NCU03591 (ATP-dependent bile acid permease), Neurospora crassa

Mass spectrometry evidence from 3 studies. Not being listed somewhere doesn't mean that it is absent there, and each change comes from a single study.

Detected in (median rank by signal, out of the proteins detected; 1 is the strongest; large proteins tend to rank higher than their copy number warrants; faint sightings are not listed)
mycelium: no. 240 of 3600 (1 study)
cultured cells: no. 1300 of 3200 (2 studies, 1000 to 1500)
conidia: no. 1700 of 3600 (1 study)